== Tasor, Protein TASOR in Mus musculus [Q69ZR9] ==

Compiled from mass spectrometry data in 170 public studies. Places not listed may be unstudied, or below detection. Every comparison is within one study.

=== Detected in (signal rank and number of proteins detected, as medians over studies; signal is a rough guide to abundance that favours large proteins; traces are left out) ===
* Hepa 1-6 cells | #460 of 7800 (1 study)
* MIN6 cells | #700 of 8300 (1 study)
* pluripotent stem cells | #1200 of 7000 (1 study)
* round spermatids | #1300 of 7000 (1 study)
* MH22a cells | #1200 of 6300 (1 study)
* cortical GFP-negative cells | #1200 of 3900 (2 studies, 1100 to 1200)
* Th17 cells | #1500 of 6000 (1 study)
* lymph node T cells | #1700 of 7000 (1 study)
* ML-1 cells | #1800 of 7000 (1 study)
* embryonic stem cells | #1700 of 5000 (24 studies, middle half 1400 to 2200)
* B cells | #2000 of 6800 (2 studies, 930 to 3100)
* embryo head | #2100 of 7400 (1 study)
* colon epithelial cells | #2500 of 7700 (1 study)
* activated B cells | #2600 of 7800 (2 studies, 2200 to 2900)
* spleen B cells | #2300 of 5900 (2 studies, 2100 to 2400)
* spermatocytes | #2500 of 7000 (1 study)
* T cells | #2300 of 6100 (3 studies, 1900 to 4400)
* glomeruli | #2900 of 9700 (1 study)
* astrocytes | #2400 of 6200 (1 study)
* colon epithelium (Mus musculus with Citrobacter rodentium) | #2400 of 6300 (1 study)
* B16-F10 cells | #2700 of 7400 (1 study)
* naive CD4+ T cells | #2100 of 4200 (2 studies, 2000 to 2200)
* Th2 cells | #2700 of 7200 (2 studies, 2300 to 3200)
* spermatogonia | #2900 of 7300 (1 study)
* spleen T cells | #2000 of 3300 (1 study)
* gastruloids | #2500 of 5000 (1 study)
* E0771 cells | #2800 of 6000 (1 study)
* blood progenitor cells | #3400 of 8300 (1 study)
* CD4+ T cells | #3200 of 7200 (4 studies, 2400 to 4400)
* CGR8 cells | #3000 of 6000 (1 study)
* testis | #3300 of 7200 (5 studies, 2800 to 5400)
* brown adipose tissue | #2700 of 4700 (1 study)
* CD8+ T cells | #3300 of 7100 (7 studies, 2400 to 4400)
* hepatocytes | #3300 of 7100 (2 studies, 2900 to 3800)
* primary neurons | #4000 of 9200 (1 study)
* cortical neurons (Mus musculus with West Nile virus) | #2900 of 4800 (1 study)
* N9 microglia | #3300 of 6300 (1 study)
* lung | #3200 of 5800 (4 studies, 1400 to 3800)
* ovary | #3500 of 6900 (2 studies, 3000 to 4000)
* retinal progenitor cells | #2900 of 4700 (1 study)
* bone marrow monocytes | #2700 of 4100 (1 study)
* anterior presomitic mesoderm | #3700 of 7500 (1 study)
* activated CD4+ T cells | #2900 of 4600 (2 studies, 2700 to 3100)
* liver sinusoidal endothelial cells | #3500 of 6500 (1 study)
* activated splenocytes | #3000 of 5000 (1 study)
* naive CD8+ T cells | #3000 of 4700 (2 studies, 2700 to 3200)
* liver | #3700 of 7000 (15 studies, middle half 3000 to 4200)
* hepatoma cells | #4100 of 8600 (1 study)
* retina | #3400 of 5800 (3 studies, 3000 to 4500)
* mIMCD-3 cells | #3100 of 5100 (2 studies, 3100 to 3200)
* BV-2 cells | #3800 of 7100 (2 studies, 2700 to 4800)
* NSC-34 cells | #3600 of 6300 (1 study)
* mast cells | #3600 of 6600 (1 study)
* somites | #3900 of 7500 (1 study)
* bone marrow-derived macrophages | #4000 of 7800 (3 studies, 4000 to 5100)
* kidney tubules | #3700 of 6600 (1 study)
* cortical astrocytes | #3700 of 6500 (1 study)
* natural killer cells | #3200 of 4600 (1 study)
* cortical neurons | #3600 of 5800 (4 studies, 3000 to 4700)
* small intestine epithelium | #3300 of 4900 (1 study)
* fibroblasts | #4200 of 7900 (1 study)
* brain | #4700 of 9700 (2 studies, 4500 to 4800)
* spleen | #4400 of 8600 (3 studies, 3800 to 4800)
* microglia | #4000 of 7200 (4 studies, 3500 to 5600)
* embryonic fibroblasts | #4000 of 7100 (4 studies, 3500 to 5400)
* MutuDC cells | #3900 of 6400 (1 study)
* marginal zone B cells | #3400 of 4900 (1 study)
* splenic marginal zone B cells | #3400 of 4900 (1 study)
* posterior presomitic mesoderm | #4200 of 7400 (1 study)
* neural retina | #3600 of 5300 (1 study)
* AML cells | #3700 of 5600 (1 study)
* adipose tissue | #4100 of 6500 (1 study)
* cytotoxic T cells | #4100 of 6700 (2 studies, 3700 to 4500)
* hippocampus | #4700 of 8400 (1 study)
* thymus | #4500 of 7900 (2 studies, 4100 to 5000)
* forebrain | #4500 of 7600 (1 study)
* embryo | #4000 of 5700 (1 study)
* podocytes | #4500 of 7400 (1 study)
* IMG microglial cells | #4600 of 7700 (2 studies, 4400 to 4900)
* spinal cord macrophages | #4800 of 8400 (1 study)
* blood myeloid cells | #4200 of 6000 (1 study)
* NIH-3T3 cells | #4500 of 6800 (1 study)
* lung fibroblasts | #4800 of 7100 (1 study)
* kidney glomerulus | #5400 of 8800 (1 study)
* striatum | #5500 of 8800 (1 study)
* cerebral cortex | #5600 of 8600 (1 study)

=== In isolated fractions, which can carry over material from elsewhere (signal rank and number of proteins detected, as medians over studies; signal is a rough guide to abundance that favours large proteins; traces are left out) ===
* embryonic stem cells, mitotic chromosomes | #280 of 3100 (1 study)
* pluripotent stem cells, chromatin | #430 of 5600 (1 study)
* forebrain excitatory neurons, nucleus | #330 of 2100 (1 study)
* embryonic stem cells, chromatin | #450 of 3500 (5 studies, 320 to 930)
* early differentiated embryonic stem cells, chromatin | #500 of 4200 (1 study)
* embryonic stem cells, nuclear extract | #580 of 3800 (1 study)
* pachytene/diplotene/diakinesis spermatocytes, chromatin | #500 of 2000 (1 study)
* epiblast stem cells, chromatin | #760 of 4000 (1 study)
* liver, pericentric heterochromatin | #580 of 2100 (1 study)
* embryonic stem cells, nucleus | #880 of 4900 (2 studies, 430 to 1300)

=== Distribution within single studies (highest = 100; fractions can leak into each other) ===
* microglia 100, BV-2 cells 46, cultured microglia 12
* fractions of neural stem cells: nucleus 100, whole 27, cytosol 11

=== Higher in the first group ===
* primary B cells from mouse lymph nodes, activated in culture; LPS + IL-4 stimulation vs naive: 1.8-fold (n=3)
* EpCAM+ colonic epithelial cells sorted from distal colon of C57BL/6 mice; wild-type C. rodentium-attached cells (6 dpi) vs uninfected: 1.4-fold (n=3)
* EpCAM+ colonic epithelial cells sorted from distal colon of C57BL/6 mice; CRM12 C. rodentium-attached cells (6 dpi) vs uninfected: 1.4-fold (n=3)
* in vitro activated cytotoxic T lymphocytes from mouse, maintained in IL-2; Usp30 knockout vs wild type, both restimulated with anti-CD3 for 4.5 h: 1.9-fold (n=4)
* intestinal epithelial cells isolated from the colon of mice; wild-type Citrobacter rodentium infection vs uninfected: 1.3-fold (n=2)
* mouse embryonic fibroblast (MEF) cells; osmotic stress (sucrose 450 mosm/L, 24 h) vs control medium, both mock transfected: 2.2-fold (n=5)
* mouse embryonic fibroblast (MEF) cells; osmotic stress (sucrose 450 mosm/L, 24 h) vs control medium, both Bpgm knockdown: 2.8-fold (n=5)
* sorted male germ cells from mouse testis; zygotene vs leptotene spermatocytes: 2.2-fold (n=3)
* sorted male germ cells from mouse testis; early pachytene vs zygotene spermatocytes: 1.9-fold (n=3)
* subcutaneous white adipose tissue of male C57BL/6J mice; cold (5 °C) vs thermoneutral (30 °C), 3 weeks: 5.2-fold (n=5)

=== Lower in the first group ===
* membrane fraction of bone marrow cells from INR leukemic mice co-cultured with bone marrow endothelial cells; Compound 27 Elovl1 inhibitor (7 days) vs vehicle: 1.5-fold (n=3)
* EpCAM+ colonic epithelial cells sorted from distal colon of C57BL/6 mice; C. rodentium-attached vs non-attached cells, wild-type infection at 6 dpi: 1.3-fold (n=3)
* mouse embryonic fibroblasts and early iPSC colonies during reprogramming with Yamanaka factors; day 3 vs day 0 of reprogramming, wild-type: 1.7-fold (n=3)
* mouse embryonic stem cell-derived gastruloids; 72 h vs 0 h: 1.6-fold (n=3)
* mouse embryonic stem cell-derived gastruloids; 96 h vs 0 h: 2.3-fold (n=3)
* mouse embryonic stem cell-derived gastruloids; 120 h vs 0 h: 3.4-fold (n=3)
* immortalized mouse macrophages with CRISPR MARCKS knockout; LPS (6 h) vs untreated, in MARCKS knockout cells: 5-fold (n=3)
* cultured primary mouse mast cells; IgE, IL-4 and IL-33 vs untreated: 1.6-fold (n=4)

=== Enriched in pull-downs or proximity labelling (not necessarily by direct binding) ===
* BioID streptavidin pull-downs from cultured mouse cortical neurons; MECP2 BioID pull-down vs luciferase BioID control: 2.1-fold (n=3)
* anti-GFP pull-downs from nuclear extracts of mouse E14 embryonic stem cells; Mta2-GFP pull-down vs untagged control pull-down, both after Mbd3 deletion: 2.6-fold (n=3, technical repeats)
* anti-FLAG pull-downs from Eif4a2-knockout mouse embryonic stem cells; FLAG-Eif4a2 PTC pull-down vs empty FLAG vector: quantified only in Eif4a2 PTC (n=3)
* streptavidin pull-downs after antibody-targeted ProtA-Turbo biotinylation in mouse embryonic stem cells; H3K9me3-targeted ProtA-Turbo vs IgG-targeted control, in Suv39h wild-type cells: 2.6-fold (n=2)
* anti-FLAG pull-downs from nuclear extracts of mouse embryonic stem cells; Flag-SUZ12-L pull-down vs untagged Suz12 knockout: 6.3-fold (n=3)
* streptavidin pull-downs from mouse embryonic stem cells; mTurbo-RBM7 (10 min biotin) vs untagged cells (10 min biotin): 19-fold (n=3)
* anti-FLAG pull-downs from testis nuclear extracts of adult mice; Flag-EZH1 pull-down vs untagged control: quantified only in EZH1-Flag (n=3)

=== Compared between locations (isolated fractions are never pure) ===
* Mus musculus; GFP-positive interneurons vs GFP-negative cells, both from sham mice: 6.3-fold lower (n=6)
* FACS-sorted cells from mouse embryonic stem cell-derived gastruloids; BFP-positive vs reporter-negative cells: 6.5-fold higher (n=3)
* Mus musculus nuclear extract; kidney vs liver, ZT7: 2-fold lower (n=3)
* mouse neural stem cells; nucleus vs whole cell input: 3.7-fold higher (n=4)
* mouse neural stem cells; nucleus vs cytosol: 8-fold higher (n=4)

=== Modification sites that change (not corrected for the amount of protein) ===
* S339 phosphorylation (Q69ZR9): 3T3-L1 adipocytes differentiated in culture from fibroblasts; insulin stimulation vs no insulin, both untreated: 7.3-fold higher (n=4)
* S339 phosphorylation (Q69ZR9): mouse 3T3-L1 adipocytes differentiated in culture; insulin (100 nM, 10 min) vs no insulin, in control cells: 5.7-fold higher (n=6)
* S339 phosphorylation (Q69ZR9): mouse 3T3-L1 adipocytes differentiated in culture; insulin (100 nM, 10 min) vs no insulin, in dexamethasone-treated cells: 5.6-fold higher (n=4)
* S339 phosphorylation (Q69ZR9): mouse 3T3-L1 adipocytes differentiated in culture; insulin (100 nM, 10 min) vs no insulin, in TNF-treated cells: 8.7-fold higher (n=4)
* S339 phosphorylation (Q69ZR9): mouse 3T3-L1 adipocytes differentiated in culture; insulin (100 nM, 10 min) vs no insulin, in antimycin A-treated cells: 4.7-fold higher (n=4); this study has 3 more such comparisons
* S339 phosphorylation (Q69ZR9): cultured hippocampal neurons from mouse embryos (DIV21); high KCl (56 mM, 5 min) vs low KCl (5.6 mM, 5 min): 1.5-fold higher (n=4)
* S653 phosphorylation (Q69ZR9): 3T3-L1 adipocytes differentiated in culture from fibroblasts; insulin stimulation vs no insulin, both untreated: 2-fold higher (n=4)
* S653 phosphorylation (Q69ZR9): mouse 3T3-L1 adipocytes differentiated in culture; insulin (100 nM, 10 min) vs no insulin, in control cells: 2.7-fold higher (n=6)
* S653 phosphorylation (Q69ZR9): mouse 3T3-L1 adipocytes differentiated in culture; chronic insulin vs untreated, both insulin-stimulated: 4.8-fold lower (n=4)
* S653 phosphorylation (Q69ZR9): mouse 3T3-L1 adipocytes differentiated in culture; TNF vs untreated, both insulin-stimulated: 2.4-fold lower (n=4)
* S836 phosphorylation (Q69ZR9): mouse 3T3-L1 adipocytes differentiated in culture; dexamethasone vs untreated, both insulin-stimulated: 1.5-fold lower (n=4)
* S921 phosphorylation (Q69ZR9): mouse 3T3-L1 adipocytes differentiated in culture; chronic insulin vs untreated, both insulin-stimulated: 1.7-fold lower (n=4)
* S921 phosphorylation (Q69ZR9): mouse 3T3-L1 adipocytes differentiated in culture; dexamethasone vs untreated, both insulin-stimulated: 1.5-fold lower (n=4)
* S921 phosphorylation (Q69ZR9): mouse 3T3-L1 adipocytes differentiated in culture; dexamethasone vs untreated, both unstimulated: 1.7-fold lower (n=4)
* T905 phosphorylation (Q69ZR9): hippocampus of adult male C57BL/6N mice; pilocarpine-induced status epilepticus vs mock treatment, both 4 h after, diazepam given to both: 2-fold higher (n=4)
* Y633 phosphorylation (Q69ZR9): Erk1-knockout, Erk2-null mouse embryonic stem cells expressing analogue-sensitive Erk2 Q103A and inducible cRAF-ErT2; 4OHT induction of cRAF-ErT2 (2 h) vs non-induced, both with DMSO: 1.5-fold higher (n=3)